Homo sapiens NPR2, Atrial natriuretic peptide receptor 2 [P20594]

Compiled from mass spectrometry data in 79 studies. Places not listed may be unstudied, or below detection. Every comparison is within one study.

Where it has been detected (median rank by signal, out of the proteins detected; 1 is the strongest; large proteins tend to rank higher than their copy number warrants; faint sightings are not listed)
• iPSC-derived dopaminergic neurons  #1400 of 8800 (1 study)
• decidua  #920 of 1900 (1 study)
• mesangial cells  #2300 of 6800 (1 study)
• cultured adipocytes  #2300 of 6000 (1 study)
• proximal tubular epithelial cells  #2500 of 6400 (1 study)
• induced neurons  #2900 of 7800 (2 studies, 1000 to 4800)
• myocardium  #2600 of 6000 (1 study)
• MRC-5 cells  #2600 of 5900 (1 study)
• iPSC-derived neurons  #3000 of 8200 (2 studies, 1700 to 4400)
• MRC-5 cells (Homo sapiens with Simian adenovirus Y25 with Severe acute respiratory syndrome coronavirus 2)  #2800 of 5900 (1 study)
• valve interstitial cells  #3100 of 7600 (1 study)
• 1BR3-hTERT cells  #3100 of 7400 (1 study)
• mesenchymal stem cells  #2900 of 6300 (1 study)
• ovarian tumor  #3200 of 7300 (1 study)
• skeletal muscle myotubes  #2200 of 3600 (1 study)
• bone marrow stromal stem cells  #2400 of 3700 (1 study)
• exocrine pancreas parenchyma  #3000 of 5900 (1 study)
• SK-MEL-28 cells  #4000 of 11000 (1 study)
• synovial fibroblasts  #3200 of 6000 (1 study)
• pancreatic stroma  #3100 of 5300 (1 study)
• fibroblasts  #3300 of 5700 (2 studies, 2700 to 3900)
• thoracic aorta  #3600 of 6800 (1 study)
• DU145 cells  #3500 of 6000 (1 study)
• dermal fibroblasts  #3600 of 5900 (3 studies, 2200 to 3800)
• kidney tubular epithelial cells  #4500 of 9200 (1 study)
• articular chondrocytes  #4000 of 7200 (1 study)
• KCNR cells  #4400 of 8700 (1 study)
• synovial membrane  #4100 of 7000 (1 study)
• Huh7 cells  #4800 of 9000 (4 studies, 3700 to 5500)
• astrocytes  #3800 of 5600 (1 study)
• induced hepatocytes  #3900 of 5900 (1 study)
• MAST109 cells  #4800 of 8700 (1 study)
• U2OS cells  #4800 of 8700 (3 studies, 4800 to 6200)
• astrocytes (Homo sapiens with Human immunodeficiency virus 1 with Severe acute respiratory syndrome coronavirus 2)  #3900 of 5600 (1 study)
• Hs 578T cells  #4000 of 5800 (1 study)
• LNCaP cells  #4100 of 6000 (1 study)
• medulloblastoma  #4800 of 8200 (1 study)
• medulloblastoma tumor  #4900 of 8300 (1 study)
• hepatic stellate cells  #4300 of 6400 (1 study)
• glioblastoma  #5100 of 8300 (2 studies, 4400 to 5800)
• fibroblasts (Homo sapiens with Human betaherpesvirus 5)  #4700 of 6900 (1 study)
• IMR-90 cells  #4900 of 7500 (1 study)
• Huh7 cells (Homo sapiens with MERS coronavirus)  #4700 of 6900 (1 study)
• osteoblasts  #4900 of 7100 (1 study)
• Mast97 cells  #5500 of 8700 (1 study)
• HUVEC  #5300 of 7900 (2 studies, 4300 to 6300)
• foreskin fibroblasts  #5900 of 9000 (1 study)
• embryoid bodies  #6100 of 9500 (1 study)
• SH-SY5Y cells  #5800 of 8700 (1 study)
• HT-1080 cells  #5900 of 8900 (1 study)
• MDA-MB-468 cells  #7400 of 11000 (1 study)
• 1321N1 cells  #7500 of 11000 (1 study)

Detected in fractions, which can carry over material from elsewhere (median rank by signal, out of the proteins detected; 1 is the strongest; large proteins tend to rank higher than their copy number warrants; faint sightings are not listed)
• pancreatic stellate cells, cell surface  #120 of 1800 (1 study)
• OVCAR-8 cells, cell surface  #230 of 1300 (1 study)
• HFFF-TERT fibroblasts, cell surface  #320 of 1900 (2 studies, 260 to 390)
• metastatic melanoma tissue, extracellular vesicles  #1300 of 6000 (1 study)

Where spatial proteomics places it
• plasma membrane  U2OS cells, SGBS preadipocytes
• endoplasmic reticulum (UniProt gives cell membrane)  SGBS adipocytes

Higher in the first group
• cultured human cells (FamC set); Torin plus ATR inhibitor vs Torin alone: 1.4x (n=4)
• normal human dermal fibroblasts cultured in vitro; conversion into adipocyte-like cells vs non-converted fibroblasts: 20x (n=6)
• human HFFF-TERT fibroblasts; MG132 (from 2 h after infection) vs no MG132, in vaccinia virus infection at 12 h: 1.4x (n=3)
• human HT-1080 fibrosarcoma cells; RSL3 vs vehicle (DMSO): 1.6x (n=3)
• proliferative early-passage human IMR90 lung fibroblasts; serum starvation (0.01% FBS, 1 day) vs complete medium: 1.9x (n=3)
• induced hepatocytes differentiated from human iPSCs in culture vs human induced pluripotent stem cells; induced hepatocytes vs iPSCs, both control: 2.2x (n=5)
• human hiPSC-derived Ngn2-induced neurons vs human hiPSCs; Ngn2-induced neurons (18 days) vs hiPSCs: 6.5x (n=2)
• H9 human embryonic stem cells differentiating into induced neurons by NGN2 induction; day 1 vs day 0 of neuronal differentiation: 3.1x (n=2)
• H9 human embryonic stem cells differentiating into induced neurons by NGN2 induction; day 2 vs day 0 of neuronal differentiation: 8x (n=2)
• H9 human embryonic stem cells differentiating into induced neurons by NGN2 induction; day 4 vs day 0 of neuronal differentiation: 8.8x (n=2)
• H9 human embryonic stem cells differentiating into induced neurons by NGN2 induction; day 6 vs day 0 of neuronal differentiation: 11x (n=2); this study has 4 more such comparisons
• human iPSC-derived cells carrying doxycycline-inducible NGN2, cultured feeder-free; day 7 of neuronal induction vs undifferentiated iPSCs: 2.5x (n=3)
• human iPSC-derived cells carrying doxycycline-inducible NGN2, cultured feeder-free; day 14 of neuronal induction vs undifferentiated iPSCs: 2.8x (n=3)
• human KOLF2.1J iPSCs differentiated into neurons in culture; day 3 of neuronal differentiation vs undifferentiated iPSCs: 13x (n=5)
• human KOLF2.1J iPSCs differentiated into neurons in culture; day 7 of neuronal differentiation vs undifferentiated iPSCs: 16x (n=5)
• human KOLF2.1J iPSCs differentiated into neurons in culture; day 10 of neuronal differentiation vs undifferentiated iPSCs: 11x (n=5)
• human KOLF2.1J iPSCs differentiated into neurons in culture; day 14 of neuronal differentiation vs undifferentiated iPSCs: 9.3x (n=5); this study has 2 more such comparisons
• human NGN3-inducible iPSC-derived neurons (NGN3m line) differentiated in culture; day 3 vs day 0 of doxycycline-induced NGN3 differentiation: quantified only in Day 3 (n=3)
• human NGN3-inducible iPSC-derived neurons (NGN3m line) differentiated in culture; day 5 vs day 0 of doxycycline-induced NGN3 differentiation: quantified only in Day 5 (n=3)
• human NGN3-inducible iPSC-derived neurons (NGN3m line) differentiated in culture; day 5 vs day 3 of doxycycline-induced NGN3 differentiation: 2x (n=3)
• human Ff-I01 iPSCs differentiated into hepatocyte-like cells in 2D culture; day 11 of differentiation vs day 0 iPSCs: 2.1x (n=3)
• human Ff-I01 iPSCs differentiated into hepatocyte-like cells in 2D culture; day 13 of differentiation vs day 0 iPSCs: 4.2x (n=3)
• human Ff-I01 iPSCs differentiated into hepatocyte-like cells in 2D culture; day 17 of differentiation vs day 0 iPSCs: 3.3x (n=2)
• human Ff-I01 iPSCs differentiated into hepatocyte-like cells in 2D culture; day 21 of differentiation vs day 0 iPSCs: 1.9x (n=3)
• human LUHMES cells differentiated towards neurons in culture; day 15 of differentiation vs day 0, wild type: 2x (n=3)
• human ReNcell neural stem cells differentiated into neurons; day 3 vs day 0 of neuronal induction, 2D culture: 1.8x (n=2)
• human ReNcell neural stem cells differentiated into neurons; day 8 vs day 0 of neuronal induction, 2D culture: 1.6x (n=2)
• human ReNcell neural stem cells differentiated into neurons; day 18 vs day 0 of neuronal induction, 2D culture: 1.5x (n=2)
• human SEM B-cell acute lymphoblastic leukemia cells carrying an auxin-inducible degron on CTCF; CTCF degradation by IAA (48 h) vs untreated: 1.7x (n=3)
• tissue-engineered human veins; reconditioning with whole blood vs decellularized: 1.3x (n=15)

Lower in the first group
• surgically resected breast tissue from patients with triple-negative breast cancer; triple-negative breast tumor vs matched adjacent non-tumor tissue: 2.5x (n=9)
• human HMC3 microglial cells; narciclasine (24 h) vs DMSO: 1.8x (n=3)
• human HT-1080 cells; NCGC-6782 (1 µM, 24 h) vs DMSO: 3.3x (n=4)
• proliferative early-passage human IMR90 lung fibroblasts; DMAG-17 (3 days) vs untreated: 2.7x (n=3)
• human induced pluripotent stem cells 201B7 vs human dermal fibroblasts HDF1388 in culture; iPSC 201B7 vs parental dermal fibroblasts: 8.3x (n=3)
• in vitro differentiated human SGBS adipocytes; rosiglitazone vs DMSO (4 days): 1.6x (n=4)
• in vitro differentiated human SGBS adipocytes; 10 µM TBBPS vs DMSO (4 days): 1.7x (n=4)
• in vitro differentiated human SGBS adipocytes; rosiglitazone vs DMSO (8 days): 2x (n=3)
• in vitro differentiated human SGBS adipocytes; 10 µM TBBPA vs DMSO (8 days): 1.7x (n=4)
• in vitro differentiated human SGBS adipocytes; 10 µM TBBPS vs DMSO (8 days): 1.6x (n=4)
• human UM-Chor1 chordoma cells expressing Cas9; TBXT-inhibiting DARPin D4 vs control DARPin E3_5, both with IGFBP3 knockout: 1.6x (n=3)

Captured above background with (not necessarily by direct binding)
• streptavidin pull-downs of surface proximity-biotinylated proteins from human BLM melanoma cells; anti-PD-L1 proximity biotinylation pull-down vs IgG1 isotype control: 3.2x (n=3)
• anti-FLAG pull-downs from human Huh7 cells expressing FLAG-tagged dengue virus envelope protein; wild-type envelope pull-down vs control pull-down: quantified only in Huh7 WT E (n=3)
• anti-FLAG pull-downs from human Huh7 cells expressing FLAG-tagged dengue virus envelope protein; E273T envelope pull-down vs control pull-down: quantified only in Huh7 E273T (n=3)
• streptavidin pull-downs from human U87MG glioma cells; endocytosed biotinylated capture vs control capture, hypoxia: 3.1x (n=3)

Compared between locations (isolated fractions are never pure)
• Homo sapiens; fibroblast-like synoviocytes vs mesenchymal stromal cells: 2.2x higher (n=5)
• Homo sapiens trophectoderm stem cells; extracellular vesicles vs whole cell lysate: quantified only in EVs (n=6)

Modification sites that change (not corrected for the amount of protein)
• K739 ubiquitylation (GlyGly on lysine) (P20594): left atrial appendage tissue of patients undergoing cardiac valve surgery; atrial fibrillation vs sinus rhythm: 1.5x higher (n=3)
• S523 phosphorylation (P20594): human foreskin fibroblast HFF-1 cells; monkeypox virus infection (24 h) vs mock: 1.8x lower (n=5)
• S526 phosphorylation (P20594): human cardiac myocytes (HCM) in culture; 10% serum (10 min) vs untreated: 7.2x higher (n=4)
• S526 phosphorylation (P20594): human foreskin fibroblast HFF-1 cells; monkeypox virus infection (24 h) vs mock: 1.9x lower (n=5)